Proteins co-immunoprecipitated with PRDM9 from mouse testis nuclear extracts

PRDM9 is a meiosis-specific zinc-finger protein that binds particular DNA motifs and deposits H3K4me3 and H3K36me3 on nearby nucleosomes. This marks the hotspots where meiotic double-strand breaks and recombination begin. To find its partners, nuclear extracts from mouse testis were immunoprecipitated with a rabbit polyclonal anti-PRDM9 antibody or with normal rabbit serum as a mock control. The bound proteins were separated by SDS-PAGE and identified by mass spectrometry.

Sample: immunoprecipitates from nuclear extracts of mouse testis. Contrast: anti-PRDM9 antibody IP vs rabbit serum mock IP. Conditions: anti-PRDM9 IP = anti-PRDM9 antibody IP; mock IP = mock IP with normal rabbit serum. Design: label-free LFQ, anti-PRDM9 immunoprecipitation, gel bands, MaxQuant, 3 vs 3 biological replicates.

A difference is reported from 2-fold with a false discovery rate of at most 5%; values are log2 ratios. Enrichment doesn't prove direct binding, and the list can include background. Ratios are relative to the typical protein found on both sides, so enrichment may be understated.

Of 756 proteins compared, 33 were enriched.

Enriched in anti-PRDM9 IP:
Gene	Description	Log2 fold change	Replicates agreeing
Eml3	Echinoderm microtubule-associated protein-like 3	+9.9	2/2
Prdm9	Histone-lysine N-methyltransferase PRDM9	+9.6	3/3
Ddx20	Probable ATP-dependent RNA helicase DDX20	+8.1	2/2
Lrch3	DISP complex protein LRCH3	+6.5	3/3
Dock7	Dedicator of cytokinesis protein 7	+6.0	3/3
Gemin5	Gem-associated protein 5	+5.7	3/3
Senp3	Sentrin-specific protease 3	+4.8	3/3
Wdr18	WD repeat-containing protein 18	+4.3	3/3
Pelp1	Proline-, glutamic acid- and leucine-rich protein 1	+4.2	3/3
Trim28	Transcription intermediary factor 1-beta	+3.7	3/3
Las1l	Ribosomal biogenesis protein LAS1L	+3.6	3/3
Tex10	Testis-expressed protein 10	+2.9	3/3

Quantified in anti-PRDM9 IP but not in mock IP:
Symbol	Protein	Replicates detected
Nphp4	Nephrocystin-4	3/3
Qser1	Glutamine and serine-rich protein 1	3/3
Kdm2a	Lysine-specific demethylase 2A	3/3
Cttnbp2nl	CTTNBP2 N-terminal-like protein	3/3
Actr1b	Beta-centractin	3/3
Nphp1	Nephrocystin-1	3/3
Znf629	Zinc finger protein 629	3/3
Vwa5a	von Willebrand factor A domain-containing protein 5A	3/3
Strn	Striatin	3/3
Actr10	Actin-related protein 10	3/3
Gemin2	Gem-associated protein 2	3/3
Pon1	Serum paraoxonase/arylesterase 1	3/3
Ipo5	Importin-5	3/3
Dctn3	Dynactin subunit 3	3/3
Ubr5	E3 ubiquitin-protein ligase UBR5	3/3
Lrch4	Leucine-rich repeat and calponin homology domain-containing protein 4	3/3
Mob4	MOB-like protein phocein	3/3
F2	Prothrombin	3/3
Hsf2	Heat shock factor protein 2	3/3
Eps15	Epidermal growth factor receptor substrate 15	3/3
Znf143	Zinc finger protein 143	3/3

Besides PRDM9 itself, several members of the rixosome (PELP1, TEX10, WDR18, LAS1L and SENP3) are co-enriched, as are SMN-complex components (GEMIN5, GEMIN2, DDX20) and STRIPAK subunits (striatin, MOB4, CTTNBP2NL). The extract comes from whole testis, which contains many cell types besides spermatocytes. The three IPs per condition come from only two independent experiments, two being duplicates of one. Co-precipitation does not show whether an association is direct.